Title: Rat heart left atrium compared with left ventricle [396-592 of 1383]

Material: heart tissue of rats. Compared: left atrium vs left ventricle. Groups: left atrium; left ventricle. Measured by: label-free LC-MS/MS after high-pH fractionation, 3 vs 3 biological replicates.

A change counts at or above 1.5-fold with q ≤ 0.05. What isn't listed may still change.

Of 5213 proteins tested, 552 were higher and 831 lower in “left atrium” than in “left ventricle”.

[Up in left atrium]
apoptotic chromatin condensation inducer 1 (Acin1)	2.4-fold, 3/3 agree, q=0.003
aldehyde dehydrogenase 3 family, member A1 (Aldh3a1)	2.4-fold, 3/3 agree, q=0.02
synaptosomal-associated protein 91 (Snap91)	2.4-fold, 3/3 agree, q=0.02
interferon-induced protein with tetratricopeptide repeats 1-like B (Ifit1bl)	2.4-fold, 3/3 agree, q=0.003
PRA1 domain family, member 2 (Praf2)	2.4-fold, 3/3 agree, q=0.05
nudix (nucleoside diphosphate linked moiety X)-type motif 4 (Nudt4)	2.4-fold, 3/3 agree, q=0.003
similar to RIKEN cDNA 6430548M08 (RGD1304884)	2.4-fold, 3/3 agree, q=0.04
mimecan-like (Ogn)	2.4-fold, 3/3 agree, q=0.003
GDP-mannose 4, 6-dehydratase (Gmds)	2.4-fold, 3/3 agree, q=0.005
embigin (Emb)	2.4-fold, 3/3 agree, q=0.05
ubiquitin carboxyl-terminal esterase L1 (ubiquitin thiolesterase) (Uchl1)	2.4-fold, 3/3 agree, q=0.01
heterogeneous nuclear ribonucleoprotein M (Hnrnpm)	2.3-fold, 3/3 agree, q=0.002
spectrin, beta, erythrocytic (Sptb)	2.3-fold, 3/3 agree, q=0.003
RAB27B, member RAS oncogene family (Rab27b)	2.3-fold, 3/3 agree, q=0.03
KH domain containing, RNA binding, signal transduction associated 3 (Khdrbs3)	2.3-fold, 3/3 agree, q=0.03
cysteine sulfinic acid decarboxylase (Csad)	2.3-fold, 3/3 agree, q=0.009
enolase 2, gamma, neuronal (Eno2)	2.3-fold, 3/3 agree, q=0.02
YTH domain containing 1 (Ythdc1)	2.3-fold, 3/3 agree, q=0.02
Fatty acid synthase (Fasn)	2.3-fold, 3/3 agree, q=0.005
high mobility group nucleosome binding domain 5 (Hmgn5)	2.3-fold, 3/3 agree, q=0.009
adducin 2 (beta) (Add2)	2.3-fold, 3/3 agree, q=0.02
desmocollin 2 (Dsc2)	2.3-fold, 3/3 agree, q=0.005
EH domain binding protein 1 (Ehbp1)	2.3-fold, 3/3 agree, q=0.003
Fumarylacetoacetase (Fah)	2.3-fold, 3/3 agree, q=0.02
striatin interacting protein 2 (Fam40b)	2.3-fold, 3/3 agree, q=0.008
TANK-binding kinase 1 (Tbk1)	2.3-fold, 3/3 agree, q=0.009
lamin B2 (Lmnb2)	2.3-fold, 3/3 agree, q=0.001
lysozyme C type 2 (Lyz2)	2.3-fold, 3/3 agree, q=0.04
signal sequence receptor, delta (Ssr4)	2.3-fold, 3/3 agree, q=0.02
YLP motif containing 1 (Ylpm1)	2.3-fold, 3/3 agree, q=0.03
Polyunsaturated fatty acid lipoxygenase ALOX15 (Alox15)	2.3-fold, 3/3 agree, q=0.007
thioredoxin domain containing 12 (endoplasmic reticulum) (Txndc12)	2.3-fold, 3/3 agree, q=0.007
Adipocyte enhancer-binding protein 1 (Aebp1)	2.2-fold, 3/3 agree, q=0.01
apolipoprotein B mRNA editing enzyme, catalytic polypeptide-like 2 (Apobec2)	2.2-fold, 3/3 agree, q=0.03
extracellular matrix protein 1 (Ecm1)	2.2-fold, 3/3 agree, q=0.002
collagen, type I, alpha 2 (Col1a2)	2.2-fold, 3/3 agree, q=0.03
protein phosphatase 1, regulatory subunit 12A (Ppp1r12a)	2.2-fold, 3/3 agree, q=0.002
anaphase promoting complex subunit 1 (Anapc1)	2.2-fold, 3/3 agree, q=0.01
synaptopodin 2 (Synpo2)	2.2-fold, 3/3 agree, q=0.01
ALG11, alpha-1,2-mannosyltransferase (Alg11)	2.2-fold, 3/3 agree, q=0.008
complement component 1, q subcomponent, B chain (C1qb)	2.2-fold, 3/3 agree, q=0.02
Nucleotide exchange factor SIL1 (Sil1)	2.2-fold, 3/3 agree, q=0.003
neurocalcin delta (Ncald)	2.2-fold, 3/3 agree, q=0.02
nuclear factor I/A (Nfia)	2.2-fold, 3/3 agree, q=0.04
SWI/SNF related, matrix associated, actin dependent regulator of chromatin, subfamily a, member 2 (Smarca2)	2.2-fold, 3/3 agree, q=0.01
coatomer protein complex, subunit beta 2 (beta prime) (Copb2)	2.2-fold, 3/3 agree, q=0.003
similar to alpha-fetoprotein (LOC360919)	2.2-fold, 3/3 agree, q=0.008
General transcription factor II-I (Gtf2i)	2.2-fold, 3/3 agree, q=0.004
HECT and RLD domain containing E3 ubiquitin protein ligase 4 (Herc4)	2.2-fold, 3/3 agree, q=0.001
RAB6A, member RAS oncogene family (Rab6a)	2.2-fold, 3/3 agree, q=0.001
dermatopontin (Dpt)	2.2-fold, 3/3 agree, q=0.03
Polypeptide N-acetylgalactosaminyltransferase 1 (Galnt1)	2.2-fold, 3/3 agree, q=0.007
PDZ and LIM domain 7 (Pdlim7)	2.2-fold, 3/3 agree, q=0.006
dematin actin binding protein (Dmtn)	2.2-fold, 3/3 agree, q=0.05
thioredoxin domain containing 5 (endoplasmic reticulum) (Txndc5)	2.2-fold, 3/3 agree, q=0.007
Purkinje cell protein 4-like 1 (Pcp4l1)	2.2-fold, 3/3 agree, q=0.005
Protein BUD31 homolog (Bud31)	2.2-fold, 3/3 agree, q=0.01
cell adhesion molecule 3 (Cadm3)	2.2-fold, 3/3 agree, q=0.01
Galectin-3 (Lgals3)	2.1-fold, 3/3 agree, q=0.01
supervillin (Svil)	2.1-fold, 3/3 agree, q=0.02
coagulation factor X (F10)	2.1-fold, 3/3 agree, q=0.04
microtubule associated monooxygenase, calponin and LIM domain containing 3 (Mical3)	2.1-fold, 3/3 agree, q=0.005
myosin, light chain 9, regulatory (Myl9)	2.1-fold, 3/3 agree, q=0.02
Peptidyl-prolyl cis-trans isomerase FKBP9 (Fkbp9)	2.1-fold, 3/3 agree, q=0.005
gasdermin D (Gsdmd)	2.1-fold, 3/3 agree, q=0.007
SWI5-dependent recombination repair 1 (Sfr1)	2.1-fold, 3/3 agree, q=0.03
N-terminal kinase-like protein (Scyl1)	2.1-fold, 3/3 agree, q=0.007
FK506 binding protein 7 (Fkbp7)	2.1-fold, 3/3 agree, q=0.02
annexin A1 (Anxa1)	2.1-fold, 3/3 agree, q=0.0005
DnaJ (Hsp40) homolog, subfamily B, member 11 (Dnajb11)	2.1-fold, 3/3 agree, q=0.002
Glutathione S-transferase alpha-3 (Gsta3)	2.1-fold, 3/3 agree, q=0.007
group specific component (Gc)	2.1-fold, 3/3 agree, q=0.002
DDRGK domain containing 1 (Ddrgk1)	2.1-fold, 3/3 agree, q=0.03
Adenylyl cyclase-associated protein 2 (Cap2)	2.1-fold, 3/3 agree, q=0.0008
Coronin-1A (Coro1a)	2.1-fold, 3/3 agree, q=0.04
coatomer protein complex, subunit gamma 2 (Copg2)	2.1-fold, 3/3 agree, q=0.002
pyridoxal-dependent decarboxylase domain containing 1 (Pdxdc1)	2.1-fold, 3/3 agree, q=0.005
active BCR-related (Abr)	2.1-fold, 3/3 agree, q=0.02
ADP-ribosylation factor GTPase-activating protein 3 (Arfgap3)	2.1-fold, 3/3 agree, q=0.008
actin, beta (Actb)	2.1-fold, 3/3 agree, q=0.003
leiomodin 2 (cardiac) (Lmod2)	2.1-fold, 3/3 agree, q=0.05
tropomyosin 3 (Tpm3)	2.1-fold, 3/3 agree, q=0.005
troponin C type 1 (slow) (Tnnc1)	2.1-fold, 3/3 agree, q=0.02
Solute carrier family 12 member 4 (Slc12a4)	2.1-fold, 3/3 agree, q=0.007
Plasminogen (Plg)	2.1-fold, 3/3 agree, q=0.002
Phosphoglucomutase-like protein 5 (Pgm5)	2.1-fold, 3/3 agree, q=0.001
scaffold attachment factor B (Safb)	2-fold, 3/3 agree, q=0.006
fibronectin 1 (Fn1)	2-fold, 3/3 agree, q=0.004
CREB regulated transcription coactivator 1 (Crtc1)	2-fold, 3/3 agree, q=0.01
coatomer protein complex, subunit gamma 1 (Hmces)	2-fold, 3/3 agree, q=0.004
coagulation factor XIII, A1 polypeptide (F13a1)	2-fold, 3/3 agree, q=0.01
ADP-ribosylation factor GTPase activating protein 1 (Arfgap1)	2-fold, 3/3 agree, q=0.006
Fructose-bisphosphate aldolase C (Aldoc)	2-fold, 3/3 agree, q=0.03
HECT and RLD domain containing E3 ubiquitin protein ligase family member 1 (Herc1)	2-fold, 2/2 agree, q=0.05
glutathione peroxidase 6 (Gpx6)	2-fold, 3/3 agree, q=0.03
Uncharacterized protein (ENSRNOG00000045538)	2-fold, 3/3 agree, q=0.002
oligonucleotide/oligosaccharide-binding fold containing 1 (Stn1)	2-fold, 3/3 agree, q=0.04
tropomyosin 1, alpha (Tpm1)	2-fold, 3/3 agree, q=0.03

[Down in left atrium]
NADH dehydrogenase (ubiquinone) flavoprotein 3 (Ndufv3)	3.1-fold, 3/3 agree, q=0.02
calcium channel, voltage-dependent, beta 2 subunit (Cacnb2)	3.1-fold, 3/3 agree, q=0.0006
Cytochrome c oxidase subunit 1 (Mt-co1)	3.1-fold, 2/2 agree, q=0.002
Lambda-crystallin homolog (Cryl1)	3.1-fold, 3/3 agree, q=0.001
similar to threonine aldolase 1 (Tha1)	3.1-fold, 3/3 agree, q=0.003
Large ribosomal subunit protein uL10m (Mrpl10)	3.1-fold, 3/3 agree, q=0.0004
protein tyrosine phosphatase-like (proline instead of catalytic arginine), member a (Hacd1)	3.1-fold, 3/3 agree, q=0.03
holocytochrome c synthase (Hccs)	3.1-fold, 3/3 agree, q=0.0004
NAD-dependent protein deacylase sirtuin-5, mitochondrial (Sirt5)	3.1-fold, 3/3 agree, q=0.0004
Synaptojanin-2-binding protein (Synj2bp)	3-fold, 3/3 agree, q=0.002
cytochrome c-1 (Cyc1)	3-fold, 3/3 agree, q=0.002
ATP synthase, H+ transporting, mitochondrial Fo complex, subunit E (Atp5i)	3-fold, 3/3 agree, q=0.0009
Heat shock protein beta-6 (Hspb6)	3-fold, 3/3 agree, q=0.003
Thioredoxin-related transmembrane protein 2 (Tmx2)	3-fold, 3/3 agree, q=0.005
homolog of zebrafish ES1 (RGD1303003)	3-fold, 3/3 agree, q=0.0004
zinc finger, BED-type containing 5 (Zbed5)	3-fold, 3/3 agree, q=0.005
ATP/GTP binding protein 1 (Agtpbp1)	3-fold, 3/3 agree, q=0.003
complement component 1, q subcomponent binding protein (C1qbp)	3-fold, 3/3 agree, q=0.01
Cytochrome c oxidase subunit 6C-2 (Cox6c2)	3-fold, 3/3 agree, q=0.005
Mitochondrial pyruvate carrier 2 (Mpc2)	3-fold, 3/3 agree, q=0.0005
Succinate dehydrogenase assembly factor 2, mitochondrial (Sdhaf2)	3-fold, 3/3 agree, q=0.01
nicotinamide nucleotide adenylyltransferase 3 (Nmnat3)	3-fold, 3/3 agree, q=0.02
coenzyme Q4 (Coq4)	2.9-fold, 2/2 agree, q=0.01
acyl-CoA synthetase family member 3 (Acsf3)	2.9-fold, 3/3 agree, q=0.0003
dihydrolipoamide branched chain transacylase E2 (Dbt)	2.9-fold, 3/3 agree, q=0.0005
MpV17 mitochondrial inner membrane protein (Mpv17)	2.9-fold, 3/3 agree, q=0.02
DnaJ (Hsp40) homolog, subfamily C, member 19 (Dnajc19)	2.9-fold, 3/3 agree, q=0.008
NADH dehydrogenase (ubiquinone) Fe-S protein 1 (Ndufs1)	2.9-fold, 3/3 agree, q=0.003
similar to isochorismatase domain containing 2 (Isoc2a)	2.9-fold, 3/3 agree, q=0.01
NADH dehydrogenase (ubiquinone) 1 alpha subcomplex 5 (Ndufa5)	2.9-fold, 3/3 agree, q=0.004
WD repeat domain, phosphoinositide interacting 1 (Wipi1)	2.9-fold, 3/3 agree, q=0.001
Inactive phospholipid phosphatase 7 (Plpp7)	2.9-fold, 2/2 agree, q=0.01
biphenyl hydrolase-like (serine hydrolase) (Bphl)	2.9-fold, 3/3 agree, q=0.0006
Thioredoxin reductase 2, mitochondrial (Txnrd2)	2.9-fold, 3/3 agree, q=0.0004
calcium channel, voltage-dependent, L type, alpha 1C subunit (Cacna1c)	2.9-fold, 3/3 agree, q=0.002
netrin 1 (Ntn1)	2.9-fold, 3/3 agree, q=0.003
pyruvate dehydrogenase (lipoamide) beta (Pdhb)	2.9-fold, 3/3 agree, q=0.0004
pyruvate dehydrogenase kinase, isozyme 4 (Pdk4)	2.9-fold, 3/3 agree, q=0.002
Junctophilin-2 (Jph2)	2.8-fold, 3/3 agree, q=0.001
pleckstrin homology-like domain, family B, member 1 (Phldb1)	2.8-fold, 3/3 agree, q=0.0004
phosphatidylserine decarboxylase (Pisd)	2.8-fold, 3/3 agree, q=0.007
PET100 homolog (S. cerevisiae) (Pet100)	2.8-fold, 2/2 agree, q=0.005
limb bud and heart development (Lbh)	2.8-fold, 3/3 agree, q=0.002
solute carrier family 12 (potassium/chloride transporter), member 7 (Slc12a7)	2.8-fold, 3/3 agree, q=0.0009
Ribosome-recycling factor, mitochondrial (Mrrf)	2.8-fold, 3/3 agree, q=0.002
trafficking protein, kinesin binding 1 (Trak1)	2.8-fold, 3/3 agree, q=0.002
Prohibitin 1 (Phb1)	2.8-fold, 3/3 agree, q=0.0003
Small integral membrane protein 12 (Smim12)	2.8-fold, 2/2 agree, q=0.007
BCL2/adenovirus E1B interacting protein 3 (Bnip3)	2.8-fold, 3/3 agree, q=0.004
sacsin molecular chaperone (Sacs)	2.8-fold, 3/3 agree, q=0.003
peptidylprolyl isomerase F (Ppif)	2.8-fold, 3/3 agree, q=0.0003
alpha-methylacyl-CoA racemase (Amacr)	2.8-fold, 3/3 agree, q=0.002
Cytochrome b-c1 complex subunit 1, mitochondrial (Uqcrc1)	2.8-fold, 3/3 agree, q=0.0008
phosphatase, orphan 1 (Phospho1)	2.8-fold, 3/3 agree, q=0.0006
Hydroxyacyl-coenzyme A dehydrogenase, mitochondrial (Hadh)	2.8-fold, 3/3 agree, q=0.0002
Transmembrane protein 126A (Tmem126a)	2.8-fold, 3/3 agree, q=0.0004
ER membrane protein complex subunit 6 (Emc6)	2.8-fold, 3/3 agree, q=0.02
1-acylglycerol-3-phosphate O-acyltransferase 2 (Agpat2)	2.8-fold, 2/2 agree, q=0.02
Cytochrome c oxidase subunit 2 (Mt-co2)	2.8-fold, 3/3 agree, q=0.001
mitochondrial ribosomal protein L11 (mrpl11)	2.8-fold, 3/3 agree, q=0.0006
Non-selective voltage-gated ion channel VDAC1 (Vdac1)	2.8-fold, 3/3 agree, q=0.0003
receptor accessory protein 5 (Reep5)	2.8-fold, 3/3 agree, q=0.007
adenylosuccinate synthase like 1 (Adssl1)	2.8-fold, 3/3 agree, q=0.0003
cytochrome c oxidase, subunit VIa, polypeptide 1 (Cox6a1)	2.7-fold, 3/3 agree, q=0.0006
cytochrome b5 reductase 3 (Cyb5r3)	2.7-fold, 3/3 agree, q=0.001
growth hormone inducible transmembrane protein (Ghitm)	2.7-fold, 3/3 agree, q=0.004
2-oxoisovalerate dehydrogenase subunit beta, mitochondrial (Bckdhb)	2.7-fold, 3/3 agree, q=0.002
mitochondrial ribosomal protein S36 (Mrps36)	2.7-fold, 3/3 agree, q=0.001
FUN14 domain containing 2 (Fundc2)	2.7-fold, 3/3 agree, q=0.01
Trifunctional enzyme subunit beta, mitochondrial (Hadhb)	2.7-fold, 3/3 agree, q=0.0003
cytochrome P450, family 20, subfamily a, polypeptide 1 (Cyp20a1)	2.7-fold, 3/3 agree, q=0.03
Ubiquinone biosynthesis O-methyltransferase, mitochondrial (Coq3)	2.7-fold, 3/3 agree, q=0.003
mitogen-activated protein kinase 8 interacting protein 3 (Mapk8ip3)	2.7-fold, 3/3 agree, q=0.01
acyl-CoA synthetase short-chain family member 3 (Acss3)	2.7-fold, 2/2 agree, q=0.02
bolA family member 3 (Bola3)	2.7-fold, 3/3 agree, q=0.005
mitochondrial ribosomal protein L12 (Mrpl12)	2.7-fold, 3/3 agree, q=0.0009
ATP-binding cassette sub-family D member 3 (Abcd3)	2.7-fold, 3/3 agree, q=0.002
RAP1 GTPase activating protein 2 (Rap1gap2)	2.7-fold, 3/3 agree, q=0.02
NADH dehydrogenase (ubiquinone) 1 alpha subcomplex, 2 (Ndufa2)	2.7-fold, 3/3 agree, q=0.002
NAD kinase 2, mitochondrial (Nadkd1)	2.7-fold, 3/3 agree, q=0.0009
cytochrome c oxidase subunit IV isoform 1 (Cox4i1)	2.7-fold, 3/3 agree, q=0.006
citrate synthase (Cs)	2.7-fold, 3/3 agree, q=0.0002
hydroxysteroid (17-beta) dehydrogenase 10 (Hsd17b10)	2.7-fold, 3/3 agree, q=0.0003
Atypical kinase COQ8A, mitochondrial (Coq8a)	2.7-fold, 3/3 agree, q=0.002
junctophilin 1 (Jph1)	2.7-fold, 3/3 agree, q=0.006
methyltransferase like 17 (Mettl17)	2.7-fold, 3/3 agree, q=0.01
2-oxoglutarate dehydrogenase complex component E1 (Ogdh)	2.7-fold, 3/3 agree, q=0.0002
Small ribosomal subunit protein uS19 (Rps15)	2.7-fold, 3/3 agree, q=0.004
carbonic anhydrase 14 (Car14)	2.7-fold, 3/3 agree, q=0.0009
Myoglobin (Mb)	2.7-fold, 3/3 agree, q=0.001
mitochondrial ribosomal protein L14 (Mrpl14)	2.7-fold, 3/3 agree, q=0.002
Lysophospholipid acyltransferase 5 (Lpcat3)	2.7-fold, 3/3 agree, q=0.009
mitochondrial pyruvate carrier 1 (Mpc1)	2.7-fold, 3/3 agree, q=0.004
inner membrane protein, mitochondrial (Immt)	2.7-fold, 3/3 agree, q=0.004
Large ribosomal subunit protein mL37 (Mrpl37)	2.7-fold, 3/3 agree, q=0.002
perilipin 3 (Plin3)	2.7-fold, 3/3 agree, q=0.0004
lactate dehydrogenase D (Ldhd)	2.6-fold, 3/3 agree, q=0.003
3-hydroxyisobutyryl-CoA hydrolase, mitochondrial (Hibch)	2.6-fold, 3/3 agree, q=0.0005
Ubiquinone biosynthesis monooxygenase COQ6, mitochondrial (Coq6)	2.6-fold, 3/3 agree, q=0.0004